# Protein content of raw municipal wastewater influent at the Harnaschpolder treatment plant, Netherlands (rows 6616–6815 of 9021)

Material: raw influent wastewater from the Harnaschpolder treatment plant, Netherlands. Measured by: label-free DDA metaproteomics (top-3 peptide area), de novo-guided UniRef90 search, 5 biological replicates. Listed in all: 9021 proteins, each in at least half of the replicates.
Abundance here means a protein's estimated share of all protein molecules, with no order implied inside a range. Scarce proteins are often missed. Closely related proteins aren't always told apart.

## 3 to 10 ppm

| id | name | organism |
| --- | --- | --- |
| A0A0E0Q5N0 | Bifunctional inhibitor/plant lipid transfer protein/seed storage helical domain-containing protein | Oryza rufipogon |
| A0A139K395 | Cell surface protein |  |
| A0A145X5A1 | RNA polymerase sigma factor RpoD |  |
| A0A1B3LVL9 | Co-chaperonin GroES |  |
| A0A1B3PJA2 | Alkyl hydroperoxide reductase C |  |
| A0A1B9AH32 | PTS mannose family transporter subunit IID |  |
| A0A1C5U4V6 | Sugar diacid regulator |  |
| A0A1E4V2D9 | Ribonucleoside-diphosphate reductase |  |
| A0A1H0WVI5 | Large ribosomal subunit protein bL12 |  |
| A0A1Y3D3T5 | Diaminobutyrate--2-oxoglutarate transaminase |  |
| A0A1Y5DV77 | Glyceraldehyde-3-phosphate dehydrogenase |  |
| A0A258NFI7 | Ribonuclease E |  |
| A0A2M9PGE6 | Pyruvate dehydrogenase E1 component |  |
| A0A2N5GAZ0 | DNA-directed RNA polymerase subunit beta |  |
| A0A2W1JW14 | DNA-directed RNA polymerase subunit beta |  |
| A0A349W6V6 | Thioredoxin reductase |  |
| A0A356VXS2 | Chaperonin GroEL |  |
| A0A366MKW2 | HU family DNA-binding protein |  |
| A0A369VMU7 | Ribonuclease E |  |
| A0A3C0WB31 | BMP family ABC transporter substrate-binding protein |  |
| A0A3D1HMQ5 | galactokinase |  |
| A0A3E5DLT6 | DNA-binding protein |  |
| A0A3P1Z9Y4 | DNA-directed RNA polymerase subunit beta |  |
| A0A417L4K0 | SusC/RagA family TonB-linked outer membrane protein |  |
| A0A4Q0ZW04 | Lon protease |  |
| A0A4Q1A3U5 | DNA-binding protein |  |
| A0A4V1LUU3 | Lon protease |  |
| A0A522SAC2 | Adenylosuccinate synthetase |  |
| A0A564TR43 | Glutamine synthetase |  |
| A0A5C6HSN7 | TonB-dependent receptor |  |
| A0A7H8SCC0 | YadA-like family protein |  |
| A0A7S5C1Q0 | IGH c2322_heavy_IGHV4-39_IGHD3-22_IGHJ5 | Homo sapiens |
| A0A7Y5PLS3 | Methionine--tRNA ligase |  |
| A0A847QGH9 | DNA-directed RNA polymerase subunit beta |  |
| A0A916MNV5 | Elongation factor Tu |  |
| A0A959XYK5 | Molecular chaperone HtpG |  |
| A0A970IIW0 | Pyruvate:ferredoxin oxidoreductase |  |
| A0A971LFY6 | ABC transporter substrate-binding protein |  |
| A0A976LR59 | Elongation factor Tu |  |
| A0A9D5R1U5 | Glutamate dehydrogenase |  |
| A0A9E0QAK5 | Xylose isomerase |  |
| A0A9Q1W071 | Camelysin |  |
| A0AA43RT89 | RagB/SusD family nutrient uptake outer membrane protein |  |
| A0AA51DK33 | Acetyl-CoA acetyltransferase |  |
| A0AAD2X818 | Fructose-1 6-bisphosphate aldolase class II |  |
| acs | Acetyl-coenzyme A synthetase | Parazoarcus communis |
| adhE | Aldehyde-alcohol dehydrogenase | Salmonella typhimurium |
| argG | Argininosuccinate synthase | Variovorax paradoxus |
| atpA | V-type ATP synthase alpha chain | Amphibacillus marinus |
| atpA | V-type ATP synthase alpha chain | Natronobacillus azotifigens |
| AV274_2739 | Cysteine protease 1 | Blastocystis sp. subtype 1 |
| AVW16_01735 | Superoxide dismutase | Crenobacter luteus |
| AWE51_16220 | Isocitrase | Aquimarina aggregata |
| B4098_0672 | PTS system mannose-specific IID component | Heyndrickxia coagulans |
| B4E1V0 | cDNA FLJ54839 highly similar to Lactotransferrin | Homo sapiens |
| BHV66_07325 | DUF5689 domain-containing protein | Alistipes putredinis |
| C4N24_01720 | Glutamine synthetase | Faecalibacterium prausnitzii |
| C6P64_17380 | Electron transfer flavoprotein subunit beta | Malikia granosa |
| C6X036 | Putative outer membrane protein probably involved in nutrient binding |  |
| cheV | Chemotaxis protein CheV | Arcobacter ellisii |
| clpB | Chaperone protein ClpB | Moraxella caviae |
| DFR45_11244 | Thioredoxin reductase | Extensimonas vulgaris |
| DW027_04185 | Hsp20/alpha crystallin family protein | Bacteroides xylanisolvens |
| DW856_11895 | Carbohydrate ABC transporter substrate-binding protein | Roseburia intestinalis |
| DWY11_00005 | DNA-binding protein | Segatella copri |
| EG359_16030 | Outer membrane receptor proteins mostly Fe transport | Chryseobacterium joostei |
| eno | Enolase | Gracilibacillus halophilus |
| ERS852478_02857 | Extracellular solute-binding protein | Blautia wexlerae |
| EUS_23890 | Flagellin | [Eubacterium] siraeum |
| F4AYL0 | Isocitrase |  |
| F7V6T6 | Glyceraldehyde-3-phosphate dehydrogenase |  |
| FBLN5 | Fibulin-5 | Homo sapiens |
| fus | Elongation factor G | Streptococcus pyogenes |
| fusA | Elongation factor G | Acinetobacter baylyi |
| fusA | Elongation factor G | Priestia koreensis |
| G113_18814 | Thioredoxin | Aeromonas molluscorum |
| G2HTB4 | Nitrate reductase |  |
| groEL | Chaperonin GroEL | Acinetobacter baylyi |
| groEL2 | Chaperonin GroEL 2 | Escherichia coli |
| HMPREF1171_00374 | OmpA-like domain-containing protein | Aeromonas dhakensis |
| HUK68_16230 | Porin | Comamonas antarctica |
| hup | DNA-binding protein HU | Arcobacter porcinus |
| hup2 | DNA-binding protein HU | Aliarcobacter skirrowii |
| hupB | DNA-binding protein | Flavobacterium flevense |
| hupB | DNA-binding protein HU | Streptococcus suis |
| IAT2 | Alpha-amylase/trypsin inhibitor CMb | Hordeum vulgare |
| IGKV3D-15 | Immunoglobulin kappa variable 3D-15 | Homo sapiens |
| ilvC | Ketol-acid reductoisomerase (NADP(+)) | Tolumonas auensis |
| ilvC | Ketol-acid reductoisomerase (NADP(+)) | Sellimonas intestinalis |
| infB | Translation initiation factor IF-2 | Malaciobacter pacificus |
| JEQ12_010969 | L-lactate dehydrogenase | Ovis aries |
| K0IAK3 | Extracellular ligand-binding receptor |  |
| KAM348_27850 | Alkaline phosphatase | Aeromonas caviae |
| leuB | 3-isopropylmalate dehydrogenase | Thauera phenylacetica |
| LOC106775492 | Basic 7S globulin 2-like | Vigna radiata |
| LOC116226398 | Serpin domain-containing protein | Phasianus colchicus |
| lon | Lon protease | Poseidonibacter parvus |
| lon | Lon protease | Arcobacter ellisii |
| lon | Lon protease | Malaciobacter pacificus |
| lpdA | Dihydrolipoyl dehydrogenase | Aliarcobacter butzleri |
| mdh | Malate dehydrogenase | Flavobacterium frigidimaris |
| metG | Methionine--tRNA ligase | Zeimonas arvi |
| MG293_006206 | trypsin | Ovis ammon |
| N1ZNS7 | Small ribosomal subunit protein uS2 |  |
| N8VUX4 | RNA polymerase sigma factor RpoD |  |
| NGX11_01570 | Flagellar hook protein FlgE | Aliarcobacter cryaerophilus |
| ntpA | V-type ATP synthase alpha chain | Halolactibacillus alkaliphilus |
| nusG | Transcription termination/antitermination protein NusG | Zoogloea ramigera |
| Os07g0216700 | 17kDa alpha-amylase/trypsin inhibitor 2 | Oryza sativa |
| pgk | Phosphoglycerate kinase | Flavobacterium beibuense |
| PGK2 | Phosphoglycerate kinase | Gallus gallus |
| porB_2 | Porin | Neisseria canis |
| ppsA | Phosphoenolpyruvate synthase | Thauera phenolivorans |
| pstS | Phosphate-binding protein PstS | Comamonas thiooxydans |
| R5AKG0 | Electron transfer flavoprotein alpha/beta-subunit N-terminal domain-containing protein |  |
| R5GEK1 | Meso-diaminopimelate D-dehydrogenase |  |
| R6IXN4 | Transcriptional regulator CdaR family |  |
| R6YNP3 | Chaperonin GroEL |  |
| R7F817 | Carbohydrate ABC transporter substrate-binding protein CUT1 family (TC 3.A.1.1.-) |  |
| R7JGQ1 | DUF5689 domain-containing protein |  |
| R7PB35 | Multifunctional fusion protein |  |
| rplC | Large ribosomal subunit protein uL3 | Tolumonas auensis |
| rplE | Large ribosomal subunit protein uL5 | Azomonas macrocytogenes |
| rplF | Large ribosomal subunit protein uL6 | Brachymonas denitrificans |
| rplI | Large ribosomal subunit protein bL9 | Cloacibacterium normanense |
| rpoA | DNA-directed RNA polymerase subunit alpha | Faecalibacterium duncaniae |
| rpoB | DNA-directed RNA polymerase subunit beta | Bacillus subtilis |
| rpoD | RNA polymerase sigma factor RpoD | Acinetobacter tjernbergiae |
| rpsE | Small ribosomal subunit protein uS5 | Streptococcus mutans |
| SAMN02745691_00119 | 3-hydroxybutyryl-CoA dehydrogenase | Parasporobacterium paucivorans |
| SAMN02745977_01257 | Amino acid ABC transporter substrate-binding protein PAAT family | Brachymonas denitrificans |
| SAMN05216375_11325 | Short-chain dehydrogenase/reductase sdr | Trichococcus ilyis |
| SAMN05421842_1442 | GTPase G3E family | Clostridium uliginosum |
| sodB | Superoxide dismutase | Polaromonas eurypsychrophila |
| thiC | Phosphomethylpyrimidine synthase | Candidatus Marinarcus aquaticus |
| tsaA | Alkyl hydroperoxide reductase C | Leclercia adecarboxylata |
| tsaA | Alkyl hydroperoxide reductase C | Salmonella enterica |
| tsaA_2 | Alkyl hydroperoxide reductase C | Klebsiella grimontii |
| tsf | Elongation factor Ts | Christiangramia forsetii |
| tsf | Elongation factor Ts | Aureitalea marina |
| tuf | Elongation factor Tu | Cochleicola gelatinilyticus |
| UniRef100_UPI00057AD88A | isocitrate lyase |  |
| UniRef100_UPI000D01A6E6 | 50S ribosomal protein L1 |  |
| UniRef100_UPI0015DF970B | alkaline phosphatase |  |
| UniRef100_UPI001B31B1FD | alkaline phosphatase |  |
| UniRef100_UPI0021B32C4C | bifunctional aconitate hydratase 2/2-methylisocitrate dehydratase |  |
| UniRef100_UPI00227EDDBA | alkaline phosphatase |  |
| UniRef100_UPI00234F7943 | phosphopyruvate hydratase |  |
| UniRef100_UPI0024118A42 | alkaline phosphatase |  |
| UniRef100_UPI00259CFD75 | hypothetical protein |  |
| UniRef100_UPI00293044C6 | 50S ribosomal protein L3 |  |
| UniRef100_UPI002A0A41BA | 50S ribosomal protein L3 |  |
| UniRef100_UPI002A750558 | nitrate reductase catalytic subunit NapA |  |
| UniRef100_UPI002AA8B414 | ketol-acid reductoisomerase |  |
| UniRef100_UPI002B462034 | alkaline phosphatase |  |
| UniRef90_UPI0000111D6F |  |  |
| UniRef90_UPI0003821D5B | elongation factor Tu |  |
| UniRef90_UPI0003B5B86A | DNA-directed RNA polymerase subunit beta' |  |
| UniRef90_UPI00047C1D05 | chemotaxis protein CheW |  |
| UniRef90_UPI00057D11B6 | translation elongation factor Ts |  |
| UniRef90_UPI00058A4508 | porin |  |
| UniRef90_UPI0005ED5C46 | DNA-directed RNA polymerase subunit beta' |  |
| UniRef90_UPI0006DCD8D1 | hypothetical protein |  |
| UniRef90_UPI000783C16A | elongation factor G |  |
| UniRef90_UPI0008337FFE | galactose ABC transporter substrate-binding protein |  |
| UniRef90_UPI0008FC2F20 | endopeptidase La |  |
| UniRef90_UPI000EF4D059 | 5-methyltetrahydropteroyltriglutamate-- homocysteine S-methyltransferase |  |
| UniRef90_UPI0010FCDF18 | peroxiredoxin C |  |
| UniRef90_UPI0013A5D322 | epiplakin |  |
| UniRef90_UPI0013B07DA1 | superoxide dismutase |  |
| UniRef90_UPI0013CFA9AC | xylose isomerase |  |
| UniRef90_UPI0013ECEE5A | alpha-ketoacid dehydrogenase subunit beta |  |
| UniRef90_UPI00189BEE91 | Ig-like domain-containing protein |  |
| UniRef90_UPI00195ECEE6 | V-type ATP synthase subunit A |  |
| UniRef90_UPI001B7D3EF4 | succinate--CoA ligase subunit alpha |  |
| UniRef90_UPI001CA62644 | NADP-specific glutamate dehydrogenase |  |
| UniRef90_UPI001FE24368 | Disks large homolog 1 Annexin A2 |  |
| UniRef90_UPI002023F8EB | molecular chaperone DnaK |  |
| UniRef90_UPI0020C704F3 | endopeptidase La |  |
| UniRef90_UPI0021C89B78 | peroxiredoxin C |  |
| UniRef90_UPI0023E0C9AD | 50S ribosomal protein L6 |  |
| UniRef90_UPI0023E7F2EC | intestinal-type alkaline phosphatase isoform X1 |  |
| UniRef90_UPI0023E8B279 | intestinal-type alkaline phosphatase isoform X2 |  |
| UniRef90_UPI0023F06466 | DUF5689 domain-containing protein |  |
| UniRef90_UPI00242FF001 | DUF5689 domain-containing protein |  |
| UniRef90_UPI0024AC93EB | DUF5689 domain-containing protein |  |
| UniRef90_UPI0025A3E378 | RagB/SusD family nutrient uptake outer membrane protein |  |
| UniRef90_UPI0025F8BA6D | phosphopyruvate hydratase |  |
| UniRef90_UPI00266665A9 | trimeric porin PorB |  |
| UniRef90_UPI002666759F | DUF5689 domain-containing protein |  |
| UniRef90_UPI00267602EC | DUF5689 domain-containing protein |  |
| UniRef90_UPI00280B08E7 | Hsp20/alpha crystallin family protein |  |
| UniRef90_UPI0028A9DDD4 | F0F1 ATP synthase subunit beta |  |
| UniRef90_UPI002A854B12 | galactose ABC transporter substrate-binding protein |  |
| UniRef90_UPI002A8C0173 | translation elongation factor Ts |  |
| UniRef90_UPI002A8EE753 | galactose ABC transporter substrate-binding protein |  |
| UniRef90_UPI002AF6C5CE | hypothetical protein |  |
| UniRef90_UPI002C3FE197 | elongation factor G |  |
| UniRef90_UPI002E790F67 | pyruvate phosphate dikinase |  |
| UniRef90_UPI0030804B12 | hypothetical protein |  |